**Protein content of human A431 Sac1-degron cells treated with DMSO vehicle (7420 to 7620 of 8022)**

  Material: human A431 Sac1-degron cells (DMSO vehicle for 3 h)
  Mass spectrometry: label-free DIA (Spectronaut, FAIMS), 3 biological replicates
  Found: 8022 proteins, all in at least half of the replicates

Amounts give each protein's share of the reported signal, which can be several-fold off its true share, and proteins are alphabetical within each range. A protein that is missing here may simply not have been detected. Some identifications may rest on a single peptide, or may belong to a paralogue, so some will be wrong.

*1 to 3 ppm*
  AASDH (Beta-alanine-activating enzyme)
  ADGRG6 (Adhesion G-protein coupled receptor G6)
  ADIPOR1 (Adiponectin receptor protein 1)
  ADRB2 (Beta-2 adrenergic receptor)
  AP4E1 (AP-4 complex subunit epsilon-1)
  APLF (Aprataxin and PNK-like factor)
  ARHGAP23 (Rho GTPase-activating protein 23)
  ARV1 (Protein ARV1)
  ASB7 (Ankyrin repeat and SOCS box protein 7)
  ASTE1 (Single-strand DNA endonuclease ASTE1)
  ATG4C (Cysteine protease ATG4C)
  AZIN1 (Antizyme inhibitor 1)
  BAG1 (BAG family molecular chaperone regulator 1)
  BICD1 (Protein bicaudal D homolog 1)
  BICRAL (BRD4-interacting chromatin-remodeling complex-associated protein-like)
  BTN3A3 (Butyrophilin subfamily 3 member A3)
  C12orf57 (Protein C10)
  CAMKMT (Calmodulin-lysine N-methyltransferase)
  CAMLG (Guided entry of tail-anchored proteins factor CAMLG)
  CATSPER3 (Cation channel sperm-associated protein 3)
  CBR4 (3-oxoacyl-[acyl-carrier-protein] reductase)
  CCDC138 (Coiled-coil domain-containing protein 138)
  CCDC61 (Centrosomal protein CCDC61)
  CCP110 (Centriolar coiled-coil protein of 110 kDa)
  CDR2 (Cerebellar degeneration-related protein 2)
  CERS5 (Ceramide synthase 5)
  CETN3 (Centrin-3)
  CHAC2 (Glutathione-specific gamma-glutamylcyclotransferase 2)
  CLCN2 (Chloride channel protein 2)
  CNST (Consortin)
  COA1 (Cytochrome c oxidase assembly factor 1 homolog)
  COMMD6 (COMM domain-containing protein 6)
  COMMD8 (COMM domain-containing protein 8)
  CYB5R4 (Cytochrome b5 reductase 4)
  DCLRE1B (5' exonuclease Apollo)
  DDHD1 (Phospholipase DDHD1)
  DENND11 (DENN domain-containing protein 11)
  DFFB (DNA fragmentation factor subunit beta)
  DGKH (Diacylglycerol kinase eta)
  DGLUCY (D-glutamate cyclase, mitochondrial)
  DHRS13 (Dehydrogenase/reductase SDR family member 13)
  DLC1 (Rho GTPase-activating protein 7)
  E2F3 (Transcription factor E2F3)
  EIF2AK3 (Eukaryotic translation initiation factor 2-alpha kinase 3)
  ELP6 (Elongator complex protein 6)
  ETV5/ETV4/ETV1 (ETS translocation variant 5)
  F2RL1 (Proteinase-activated receptor 2)
  FADS1 (Acyl-CoA (8-3)-desaturase)
  FAM200C (Protein FAM200C)
  FANCL (E3 ubiquitin-protein ligase FANCL)
  FOXA1 (Hepatocyte nuclear factor 3-alpha)
  FOXJ2 (Forkhead box protein J2)
  FUT11 (GDP-fucose protein O-fucosyltransferase 4)
  GALT (Galactose-1-phosphate uridylyltransferase)
  GATA3 (Trans-acting T-cell-specific transcription factor GATA-3)
  GBP3 (Guanylate-binding protein 3)
  GK5 (Glycerol kinase 5)
  GPATCH2 (G patch domain-containing protein 2)
  GPBP1L1 (Vasculin-like protein 1)
  GPN2 (GPN-loop GTPase 2)
  GPRC5C (G-protein coupled receptor family C group 5 member C)
  HAUS3 (HAUS augmin-like complex subunit 3)
  HCAR2 (Hydroxycarboxylic acid receptor 2)
  HDAC4 (Histone deacetylase 4)
  HERPUD1 (Homocysteine-responsive endoplasmic reticulum-resident ubiquitin-like domain member 1 protein)
  HYAL2 (Hyaluronidase-2)
  IFT74 (Intraflagellar transport protein 74 homolog)
  IPO13 (Importin-13)
  ITGA1 (Integrin alpha-1)
  JMJD4 (2-oxoglutarate and iron-dependent oxygenase JMJD4)
  KLF4 (Krueppel-like factor 4)
  KLHL15 (Kelch-like protein 15)
  KMT5B (Histone-lysine N-methyltransferase KMT5B)
  LAMA4 (Laminin subunit alpha-4)
  LATS1 (Serine/threonine-protein kinase LATS1)
  LMBR1 (Limb region 1 protein homolog)
  LPGAT1 (Acyl-CoA:lysophosphatidylglycerol acyltransferase 1)
  LPIN3 (Phosphatidate phosphatase LPIN3)
  LRIG3 (Leucine-rich repeats and immunoglobulin-like domains protein 3)
  LRRC45 (Leucine-rich repeat-containing protein 45)
  LRRC57 (Leucine-rich repeat-containing protein 57)
  MAGI3 (Membrane-associated guanylate kinase, WW and PDZ domain-containing protein 3)
  MAPKAP1 (Target of rapamycin complex 2 subunit MAPKAP1)
  MCTP2 (Multiple C2 and transmembrane domain-containing protein 2)
  METTL6 (tRNA N(3)-cytidine methyltransferase METTL6)
  MIB2 (E3 ubiquitin-protein ligase MIB2)
  MICAL1 ([F-actin]-monooxygenase MICAL1)
  MICAL2 ([F-actin]-monooxygenase MICAL2)
  MIER3 (Mesoderm induction early response protein 3)
  MND1 (Meiotic nuclear division protein 1 homolog)
  MORC4 (MORC family CW-type zinc finger protein 4)
  MREG (Melanoregulin)
  MSL3B (MSL complex subunit 3B)
  MTFR2 (Mitochondrial fission regulator 2)
  MUTYH (Adenine DNA glycosylase)
  MYO10 (Unconventional myosin-X)
  MYO9B (Unconventional myosin-IXb)
  NBDY (Negative regulator of P-body association)
  NCOA7 (Nuclear receptor coactivator 7)
  NDFIP2 (NEDD4 family-interacting protein 2)
  NDUFC1 (NADH dehydrogenase [ubiquinone] 1 subunit C1, mitochondrial)
  NEIL2 (Endonuclease 8-like 2)
  NHEJ1 (Non-homologous end-joining factor 1)
  NHLRC3 (NHL repeat-containing protein 3)
  NMT2 (Glycylpeptide N-tetradecanoyltransferase 2)
  NR4A1 (Nuclear receptor subfamily 4immunitygroup A member 1)
  OVOL1 (Putative transcription factor Ovo-like 1)
  PANK3 (Pantothenate kinase 3)
  PAQR7 (Membrane progestin receptor alpha)
  PDXP (Chronophin)
  PHLDB3 (Pleckstrin homology-like domain family B member 3)
  PIAS2 (E3 SUMO-protein ligase PIAS2)
  PIGB (GPI alpha-1,2-mannosyltransferase 3)
  PIK3CB (Phosphatidylinositol 4,5-bisphosphate 3-kinase catalytic subunit beta isoform)
  PIP5K1C (Phosphatidylinositol 4-phosphate 5-kinase type-1 gamma)
  PLEKHB2 (Pleckstrin homology domain-containing family B member 2)
  PNMA1 (Paraneoplastic antigen Ma1)
  PPP1R15B (Protein phosphatase 1 regulatory subunit 15B)
  PPP1R35 (Protein phosphatase 1 regulatory subunit 35)
  PPP6R2 (Serine/threonine-protein phosphatase 6 regulatory subunit 2)
  PRADC1 (Protease-associated domain-containing protein 1)
  PRUNE1 (Exopolyphosphatase PRUNE1)
  PTPN14 (Tyrosine-protein phosphatase non-receptor type 14)
  PUS7L (Pseudouridylate synthase PUS7L)
  R3HCC1L (Coiled-coil domain-containing protein R3HCC1L)
  R3HDM2 (R3H domain-containing protein 2)
  RAB24 (Ras-related protein Rab-24)
  RABGAP1L (Rab GTPase-activating protein 1-like)
  RARA (Retinoic acid receptor alpha)
  RASSF8 (Ras association domain-containing protein 8)
  RC3H2 (Roquin-2)
  REXO1 (RNA exonuclease 1 homolog)
  RGS14 (Regulator of G-protein signaling 14)
  RNF123 (E3 ubiquitin-protein ligase RNF123)
  RNF216 (E3 ubiquitin-protein ligase RNF216)
  RNF41 (E3 ubiquitin-protein ligase NRDP1)
  RPGRIP1L (Protein fantom)
  RTEL1 (Regulator of telomere elongation helicase 1)
  RTTN (Rotatin)
  SDHAF4 (Succinate dehydrogenase assembly factor 4, mitochondrial)
  SERPINB2 (Plasminogen activator inhibitor 2)
  SGTB (Small glutamine-rich tetratricopeptide repeat-containing protein beta)
  SH2D3A (SH2 domain-containing protein 3A)
  SLC12A6 (Solute carrier family 12 member 6)
  SLC35A3 (UDP-N-acetylglucosamine transporter)
  SLC41A3 (Solute carrier family 41 member 3)
  SMARCAL1 (SWI/SNF-related matrix-associated actin-dependent regulator of chromatin subfamily A-like protein 1)
  SMPDL3B (Acid sphingomyelinase-like phosphodiesterase 3b)
  SMUG1 (Single-strand selective monofunctional uracil DNA glycosylase)
  SNAP47 (Synaptosomal-associated protein 47)
  SNAPC1 (snRNA-activating protein complex subunit 1)
  SPA17 (Sperm surface protein Sp17)
  SPMIP4 (Sperm-associated microtubule inner protein 4)
  SREBF2 (Sterol regulatory element-binding protein 2)
  SSBP3 (Single-stranded DNA-binding protein 3)
  STAT2 (Signal transducer and activator of transcription 2)
  STC2 (Stanniocalcin-2)
  STK38 (Serine/threonine-protein kinase 38)
  STXBP1 (Syntaxin-binding protein 1)
  TADA1 (Transcriptional adapter 1)
  TADA2B (Transcriptional adapter 2-beta)
  TADA3 (Transcriptional adapter 3)
  TCHP (Trichoplein keratin filament-binding protein)
  TFCP2L1 (Transcription factor CP2-like protein 1)
  TMEM102 (Transmembrane protein 102)
  TMEM200B (Transmembrane protein 200B)
  TMEM263 (Transmembrane protein 263)
  TMEM54 (Transmembrane protein 54)
  TMT1A (Thiol S-methyltransferase TMT1A)
  TNIP1 (TNFAIP3-interacting protein 1)
  TPGS1 (Tubulin polyglutamylase complex subunit 1)
  TRPM4 (Transient receptor potential cation channel subfamily M member 4)
  TSC2 (Tuberin)
  TTPAL (Alpha-tocopherol transfer protein-like)
  UHMK1 (Serine/threonine-protein kinase Kist)
  UNC93B1 (Protein unc-93 homolog B1)
  USP32 (Ubiquitin carboxyl-terminal hydrolase 32)
  USP53 (Ubiquitin carboxyl-terminal hydrolase 53)
  VPS35L (VPS35 endosomal protein-sorting factor-like)
  WDCP (WD repeat and coiled-coil-containing protein)
  WDR53 (WD repeat-containing protein 53)
  WDR62 (WD repeat-containing protein 62)
  WDR91 (WD repeat-containing protein 91)
  XRCC3 (DNA repair protein XRCC3)
  XYLT2 (Xylosyltransferase 2)
  YY1AP1 (YY1-associated protein 1)
  ZFAND5 (AN1-type zinc finger protein 5)
  ZFP36 (mRNA decay activator protein ZFP36)
  ZFP36L2 (mRNA decay activator protein ZFP36L2)
  ZFYVE27 (Protrudin)
  ZNF121 (Zinc finger protein 121)
  ZNF131 (Zinc finger protein 131)
  ZNF407 (Zinc finger protein 407)
  ZNF496 (Zinc finger protein 496)
  ZNF507 (Zinc finger protein 507)
  ZNF532 (Zinc finger protein 532)
  ZNF740 (Zinc finger protein 740)
  ZNF827 (Zinc finger protein 827)
  ZNHIT1 (Zinc finger HIT domain-containing protein 1)
  ZSCAN5B/ZSCAN5A (Zinc finger and SCAN domain-containing protein 5B)
  ZSWIM9 (Uncharacterized protein ZSWIM9)